Homo sapiens ARID4B (AT-rich interactive domain-containing protein 4B) [Q4LE39] (entries 1 to 176 of 352)

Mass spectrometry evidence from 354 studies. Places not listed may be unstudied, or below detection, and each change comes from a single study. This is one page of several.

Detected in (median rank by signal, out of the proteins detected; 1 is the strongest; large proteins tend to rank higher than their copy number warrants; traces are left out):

* iPSC-derived neural cells | no. 1400 of 8300 (1 study)
* OCI-Ly1 cells | no. 1500 of 7900 (1 study)
* KBM-7 cells | no. 1500 of 7500 (1 study)
* cancer cell lines | no. 1600 of 7300 (1 study)
* soleus muscle | no. 1400 of 5800 (1 study)
* substantia nigra | no. 780 of 1600 (1 study)
* RC-K8 cells | no. 1800 of 7800 (1 study)
* HFFF-TERT fibroblasts (Homo sapiens with Human betaherpesvirus 5) | no. 1700 of 6200 (1 study)
* BT-20 cells | no. 1900 of 8100 (1 study)
* peripheral blood mononuclear cells | no. 1700 of 5900 (3 studies, 1200 to 1800)
* iPSC-derived neuronal cells | no. 1900 of 7600 (1 study)
* A549-ACE2 cells | no. 1800 of 6300 (1 study)
* D283 Med cells | no. 2200 of 9600 (1 study)
* MEL202 R625G-DEG cells | no. 2000 of 7900 (1 study)
* embryonic stem cells | no. 2200 of 9300 (2 studies, 2000 to 2500)
* NCI-H929 cells | no. 2200 of 8500 (1 study)
* T-ALL cells | no. 2000 of 7500 (1 study)
* ARPE-19 cells | no. 2200 of 8300 (1 study)
* OVCAR-8 cells | no. 2100 of 6600 (1 study)
* LM2 cells | no. 2200 of 7400 (1 study)
* HMy2.C1R cells | no. 2300 of 7700 (1 study)
* A549-ACE2 cells (Homo sapiens with Severe acute respiratory syndrome coronavirus 2) | no. 2100 of 6300 (1 study)
* Flp-In T-REx 293 cells | no. 2500 of 8300 (1 study)
* JJN-3 cells | no. 2500 of 8400 (1 study)
* PEO1 cells | no. 2200 of 6300 (1 study)
* KM12L4a cells | no. 2100 of 5600 (1 study)
* MAST109 cells | no. 2600 of 8700 (1 study)
* A549 cells (Homo sapiens with Simian adenovirus Y25 with Severe acute respiratory syndrome coronavirus 2) | no. 2200 of 6400 (1 study)
* iPSC-derived midbrain progenitor cells | no. 2300 of 6700 (1 study)
* fibroblasts (Homo sapiens with Murine respirovirus) | no. 2400 of 7300 (1 study)
* fibroblasts | no. 2400 of 7300 (3 studies, 1000 to 3300)
* MM.1S cells | no. 2200 of 5700 (4 studies, 1600 to 4100)
* Mast97 cells | no. 2700 of 8700 (1 study)
* giant cell tumor of bone cells | no. 2400 of 7000 (1 study)
* HaCaT cells (Homo sapiens with Human alphaherpesvirus 1) | no. 2300 of 5800 (1 study)
* cervical squamous cell carcinoma cells | no. 2400 of 6300 (1 study)
* cultured breast cell line | no. 2500 of 6900 (1 study)
* TIG-3 cells | no. 2400 of 6700 (1 study)
* fibroblasts (Homo sapiens with Human betaherpesvirus 5) | no. 2500 of 6900 (1 study)
* embryoid bodies | no. 2600 of 7200 (1 study)
* naive T cells | no. 2200 of 5400 (1 study)
* memory T cells | no. 2300 of 5500 (1 study)
* KCNR cells | no. 2900 of 8700 (1 study)
* osteosarcoma cells | no. 2700 of 7100 (1 study)
* HFFF-TERT fibroblasts (Homo sapiens with human cytomegalovirus) | no. 2400 of 5800 (1 study)
* MD55A3 cells | no. 2800 of 7700 (1 study)
* CHME3 cells | no. 2000 of 3800 (1 study)
* A549-hACE2 cells | no. 2700 of 6700 (1 study)
* A375R cells | no. 2500 of 5600 (1 study)
* 1321N1 cells | no. 3400 of 11000 (1 study)
* OV231 cells | no. 2800 of 7200 (1 study)
* aortic endothelial cells | no. 3100 of 8600 (1 study)
* GP2d cells | no. 2700 of 6200 (1 study)
* CD34+ hematopoietic stem/progenitor cells | no. 2800 of 7000 (1 study)
* A549-hACE2 cells (Homo sapiens with Severe acute respiratory syndrome coronavirus 2) | no. 2800 of 6700 (1 study)
* brain endothelial cells | no. 3100 of 8500 (1 study)
* pancreatic cancer cells | no. 2700 of 6300 (3 studies, 900 to 4200)
* SK-N-BE(2) cells (Homo sapiens with Human alphaherpesvirus 3) | no. 2600 of 5600 (1 study)
* K562 cells | no. 2900 of 6900 (13 studies, middle half 2500 to 3200)
* HPAC cells | no. 2700 of 6100 (1 study)
* MCF-7 cells | no. 2900 of 6900 (13 studies, middle half 2400 to 4000)
* iPSC-derived retinal pigment epithelium | no. 3000 of 7600 (1 study)
* mammary xenograft tumor (Homo sapiens with Mus musculus) | no. 3100 of 8100 (1 study)
* liver endothelial cells | no. 3200 of 8400 (1 study)
* KM12 cells | no. 2900 of 6700 (1 study)
* kidney endothelial cells | no. 3300 of 8500 (1 study)
* cardiac endothelial cells | no. 3300 of 8400 (1 study)
* Hs 578T cells | no. 2700 of 5600 (2 studies, 2100 to 3300)
* SEM cells | no. 3300 of 8100 (1 study)
* N/TERT-1 keratinocytes | no. 3000 of 6900 (1 study)
* lung endothelial cells | no. 3400 of 8500 (1 study)
* VCaP cells | no. 3100 of 7100 (1 study)
* MOLT-4 cells | no. 2800 of 5600 (2 studies, 2100 to 3400)
* neural stem cells | no. 3500 of 8400 (2 studies, 2700 to 4200)
* MDA-MB-231 cells | no. 3100 of 6800 (10 studies, middle half 2200 to 4800)
* K029A cells | no. 3100 of 6600 (1 study)
* THP-1 macrophages | no. 3000 of 6000 (2 studies, 2500 to 3400)
* bone marrow mesenchymal stem cells | no. 3200 of 7100 (1 study)
* blood outgrowth endothelial cells | no. 3500 of 8300 (1 study)
* endothelial colony forming cells | no. 3500 of 8300 (1 study)
* THP-1 cells | no. 3000 of 5900 (5 studies, 1700 to 4200)
* HT-1080 cells | no. 3600 of 8500 (2 studies, 3200 to 4000)
* ovarian clear cell carcinoma cells | no. 3000 of 6100 (1 study)
* BeWo b30 cells | no. 2500 of 4000 (1 study)
* HEK293 cells | no. 3300 of 7100 (23 studies, middle half 2200 to 4300)
* articular chondrocytes | no. 3300 of 7200 (1 study)
* BT-549 cells | no. 3300 of 7000 (3 studies, 3200 to 3600)
* mammary epithelial and breast cancer cell lines | no. 2600 of 4300 (1 study)
* MIA PaCa-2 cells | no. 3200 of 6500 (4 studies, 2800 to 5500)
* lymphoma cell lines | no. 3800 of 9100 (1 study)
* MDA-MB-231-LM2 cells | no. 3000 of 5600 (1 study)
* HCT116 cells | no. 3400 of 7400 (11 studies, middle half 3000 to 4000)
* ovarian tumor | no. 3600 of 8100 (2 studies, 1400 to 5800)
* PSN1 cells | no. 3800 of 8900 (1 study)
* osteoblasts | no. 3400 of 7100 (1 study)
* GSC456 glioblastoma stem cells | no. 3400 of 7000 (1 study)
* CD4+ T cells | no. 3600 of 7700 (2 studies, 2900 to 4300)
* A549 cells (Homo sapiens with Influenza A virus) | no. 3800 of 8800 (2 studies, 2300 to 5400)
* SH-SY5Y cells | no. 3500 of 7500 (11 studies, middle half 2000 to 3900)
* KMS-34 cells | no. 2800 of 4700 (1 study)
* RKO cells | no. 3400 of 7000 (3 studies, 2400 to 4900)
* medulloblastoma | no. 3500 of 7200 (1 study)
* prostate cancer cells | no. 3800 of 8400 (2 studies, 2600 to 4900)
* Panc 10.05 cells | no. 3000 of 5500 (1 study)
* LS1034 cells | no. 3700 of 7900 (1 study)
* THP-1 macrophages (Homo sapiens with Vaccinia virus) | no. 3500 of 7200 (1 study)
* NB1 cells | no. 3900 of 8300 (2 studies, 1600 to 6100)
* RPMI-8226 cells | no. 3300 of 6200 (2 studies, 2400 to 4300)
* kidney tubular epithelial cells | no. 4100 of 9200 (1 study)
* TT cells | no. 3800 of 8100 (1 study)
* TEX cells | no. 3500 of 6800 (1 study)
* A375 cells | no. 3400 of 6200 (9 studies, middle half 2900 to 3800)
* 1BR3-hTERT cells | no. 3700 of 7400 (1 study)
* T cells | no. 2700 of 4000 (1 study)
* HEK293T cells | no. 3600 of 7000 (21 studies, middle half 2900 to 4600)
* HaCaT cells | no. 4000 of 8400 (3 studies, 2400 to 5900)
* naive pluripotent stem cells | no. 2900 of 4300 (1 study)
* SNU-C5 cells (Homo sapiens with Escherichia coli) | no. 4200 of 9100 (1 study)
* cultured cancer cells | no. 4000 of 8300 (1 study)
* astrocytes (Homo sapiens with Severe acute respiratory syndrome coronavirus 2) | no. 3300 of 5600 (1 study)
* foreskin fibroblasts | no. 3800 of 7200 (1 study)
* OECM-1 cells | no. 3600 of 6700 (1 study)
* RS4;11 cells | no. 3400 of 5800 (1 study)
* OV81.2 cells | no. 3800 of 7200 (1 study)
* induced neurons | no. 3900 of 7800 (2 studies, 2600 to 5300)
* ERα-CALUX cells | no. 3100 of 4700 (1 study)
* U937 cells | no. 3500 of 6100 (4 studies, 3000 to 4200)
* Huh7 cells | no. 3800 of 7400 (7 studies, 3700 to 5400)
* SW620 cells | no. 4000 of 7900 (1 study)
* COR-L24 cells | no. 4100 of 8500 (1 study)
* SK-BR-3 cells | no. 3400 of 5700 (2 studies, 3200 to 3600)
* MDA-MB-468 cells | no. 3700 of 6700 (3 studies, 3200 to 3800)
* HT-29 cells | no. 4100 of 8300 (2 studies, 2300 to 5900)
* T47D cells | no. 3400 of 5600 (3 studies, 3100 to 3600)
* Jurkat cells | no. 3900 of 7500 (7 studies, 1600 to 5600)
* BT-474 cells | no. 3500 of 5800 (4 studies, 2700 to 5400)
* cerebral organoids | no. 4000 of 7700 (2 studies, 3700 to 4200)
* SNU-C5 cells | no. 4100 of 8000 (1 study)
* testis | no. 3400 of 5700 (1 study)
* T-REx-293 cells | no. 4300 of 8900 (1 study)
* lentoid bodies | no. 4300 of 8700 (1 study)
* neural progenitor cells | no. 3900 of 7300 (3 studies, 2500 to 4800)
* SUM159PT cells | no. 3700 of 6400 (3 studies, 3200 to 4700)
* Ishikawa cells | no. 3800 of 6800 (1 study)
* AsPC-1 cells | no. 3800 of 6700 (1 study)
* pleura | no. 3500 of 5500 (1 study)
* LNCaP cells | no. 4100 of 7600 (2 studies, 3200 to 5000)
* SK-N-BE(2) cells | no. 3800 of 6600 (2 studies, 2700 to 4900)
* urothelial cells | no. 4100 of 7500 (1 study)
* HLE-B3 cells | no. 3200 of 4600 (1 study)
* U2OS cells | no. 4100 of 7500 (6 studies, 1700 to 6200)
* SKOV3-IP1 cells | no. 3700 of 6300 (1 study)
* LS180 cells | no. 4900 of 11000 (1 study)
* LNCaP AI cells | no. 3900 of 6700 (1 study)
* urothelial cells (Homo sapiens with BK polyomavirus) | no. 4100 of 7500 (1 study)
* NCI-H660 cells | no. 4600 of 9500 (1 study)
* stem cell-derived cerebral organoids | no. 3600 of 5600 (1 study)
* SU.86.86 cells | no. 4300 of 7900 (1 study)
* OVCAR-3 cells | no. 4500 of 8700 (2 studies, 2400 to 6500)
* Huh7 cells (Homo sapiens with SARS coronavirus) | no. 3900 of 6500 (1 study)
* WM239A cells | no. 4100 of 7200 (1 study)
* induced pluripotent stem cells | no. 4200 of 7700 (8 studies, middle half 3500 to 4700)
* gastric cancer cell lines | no. 4200 of 7500 (1 study)
* MelJuSo cells | no. 4000 of 6700 (1 study)
* HAP1 cells | no. 4100 of 7200 (7 studies, 2400 to 5700)
* OCI-AML2 cells | no. 3800 of 6100 (1 study)
* PANC-1 cells | no. 4300 of 7800 (3 studies, 3100 to 5300)
* renal proximal tubular epithelial cells (Homo sapiens with BK polyomavirus) | no. 4200 of 7500 (1 study)
* prostate cancer organoids | no. 4100 of 7100 (1 study)
* Merkel cell carcinoma xenograft tumor (Homo sapiens with Mus musculus) | no. 5100 of 11000 (1 study)
* astrocytes (Homo sapiens with Human immunodeficiency virus 1 with Severe acute respiratory syndrome coronavirus 2) | no. 3700 of 5600 (1 study)
* Calu-3 cells (Homo sapiens with Severe acute respiratory syndrome coronavirus 2) | no. 4200 of 7400 (2 studies, 3600 to 4900)
* KG-1 cells | no. 3800 of 6000 (1 study)
* A549 cells | no. 4200 of 7100 (14 studies, middle half 3400 to 5300)
* Huh7 cells (Homo sapiens with MERS coronavirus) | no. 4100 of 6900 (1 study)
* JeKo-1 cells | no. 3700 of 5500 (1 study)